Tbp (TATA-box-binding protein) in Mus musculus [P29037]

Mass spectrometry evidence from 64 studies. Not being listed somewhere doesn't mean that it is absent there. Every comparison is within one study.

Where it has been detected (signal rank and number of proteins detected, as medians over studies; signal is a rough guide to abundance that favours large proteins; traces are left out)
  quadriceps muscle; no. 180 of 3100 (1 study)
  small intestine; no. 730 of 6900 (1 study)
  microglia; no. 2600 of 8500 (2 studies, 2600 to 2700)
  pluripotent stem cells; no. 2500 of 7000 (1 study)
  CD4+ T cells; no. 2900 of 7200 (4 studies, 2600 to 3600)
  CD8+ T cells; no. 3200 of 6900 (6 studies, 2700 to 4600)
  spinal cord macrophages; no. 3600 of 8400 (1 study)
  LLC cells; no. 3000 of 5500 (1 study)
  embryonic stem cells; no. 3300 of 6400 (7 studies, 3100 to 4700)
  thymus; no. 3700 of 7900 (2 studies)
  retina; no. 3600 of 7300 (3 studies, 2300 to 4400)
  activated B cells; no. 3900 of 7800 (2 studies)
  testis; no. 4100 of 8400 (3 studies, 2000 to 4400)
  kidney; no. 4200 of 8200 (3 studies, 3300 to 6200)
  brain endothelial cells; no. 4100 of 7200 (1 study)
  spleen; no. 4400 of 8200 (4 studies, 1800 to 5400)
  lymph node T cells; no. 4100 of 7000 (1 study)
  ovary; no. 4500 of 7900 (1 study)
  brain; no. 5400 of 11000 (1 study)
  B cells; no. 4400 of 7000 (2 studies, 3900 to 4900)
  lung; no. 5000 of 8800 (2 studies, 4100 to 5800)
  embryonic fibroblasts; no. 4600 of 7500 (4 studies, 3700 to 5700)
  ML-1 cells; no. 4500 of 7000 (1 study)
  T cells; no. 4500 of 6800 (2 studies, 4000 to 5000)
  anterior presomitic mesoderm; no. 4800 of 7800 (1 study)
  posterior presomitic mesoderm; no. 4900 of 7800 (1 study)
  embryo head; no. 4800 of 7400 (1 study)
  colon; no. 5400 of 8800 (1 study)
  somites; no. 5000 of 7800 (1 study)
  glomeruli; no. 5700 of 9700 (1 study)
  kidney glomerulus; no. 5600 of 8800 (1 study)
  IMG microglial cells; no. 5400 of 8100 (1 study)
  primary neurons; no. 5700 of 9200 (1 study)
  intestine; no. 5400 of 8000 (1 study)

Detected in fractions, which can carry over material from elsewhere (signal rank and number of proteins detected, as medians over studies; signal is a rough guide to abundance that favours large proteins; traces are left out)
  pluripotent stem cells, chromatin; no. 1200 of 5600 (1 study)
  embryonic stem cells, chromatin; no. 1400 of 6100 (2 studies, 790 to 2000)
  C2C12 cells, nucleus; no. 1700 of 5800 (1 study)

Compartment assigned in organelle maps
  nuclear chromatin; E14TG2a cells
  chromatin; E14TG2a cells

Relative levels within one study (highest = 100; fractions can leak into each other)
  brain 100, kidney 65, liver 45
  fractions of neural stem cells: nucleus 100, whole 52, cytosol 34

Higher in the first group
  wild-type C. rodentium-attached cells (6 dpi) vs uninfected [EpCAM+ colonic epithelial cells sorted from distal colon of C57BL/6 mice]: 1.6-fold (n=3)
  CRM12 C. rodentium-attached cells (6 dpi) vs uninfected [EpCAM+ colonic epithelial cells sorted from distal colon of C57BL/6 mice]: 1.6-fold (n=3)
  CYLD-deficient vs wild-type, day 3 of reprogramming [mouse embryonic fibroblasts and early iPSC colonies during reprogramming with Yamanaka factors]: 1.6-fold (n=3)
  CYLD-deficient vs wild-type, day 4 of reprogramming [mouse embryonic fibroblasts and early iPSC colonies during reprogramming with Yamanaka factors]: 1.8-fold (n=3)
  Ndufs4 knockout vs non-targeting control [allograft tumors of mouse melanoma cells grown in C57BL/6 mice]: 1.6-fold (n=4)
  APP NL-G-F knock-in vs wild type, 12 months old [CD11b-positive microglia isolated from cerebrum of mice]: 2-fold (n=3)

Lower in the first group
  anti-CD40 + IL-4 (40 h) vs naive [B cells purified from lymph nodes of adult C57BL/6 mice]: 1.7-fold (n=3)
  anti-IgM (40 h) vs naive [B cells purified from lymph nodes of adult C57BL/6 mice]: 1.8-fold (n=3)
  anti-IgM + anti-CD40 (40 h) vs naive [B cells purified from lymph nodes of adult C57BL/6 mice]: 1.7-fold (n=3)
  anti-IgM + anti-CD40 + IL-4 (40 h) vs naive [B cells purified from lymph nodes of adult C57BL/6 mice]: 1.6-fold (n=3)
  anti-IgM + IL-4 (40 h) vs naive [B cells purified from lymph nodes of adult C57BL/6 mice]: 1.7-fold (n=3)
  4 weeks vs 1 week of age [brain of C57BL/6J mice]: 1.6-fold (n=9)
  4 weeks vs 1 week of age [kidney of C57BL/6J mice]: 2.2-fold (n=10)
  4 weeks vs 1 week of age [liver of C57BL/6J mice]: 2.4-fold (n=10)
  postnatal day 15 vs day 10 [oocytes isolated from mouse ovaries]: quantified only in P10 (n=6)

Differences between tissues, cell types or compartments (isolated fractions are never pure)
  kidney vs brain [Mus musculus]: 1.6-fold lower (n=2)
  liver vs brain [Mus musculus]: 2.2-fold lower (n=2)
  nucleus vs whole cell input [mouse neural stem cells]: 1.9-fold higher (n=4)
  nucleus vs cytosol [mouse neural stem cells]: 2.9-fold higher (n=4)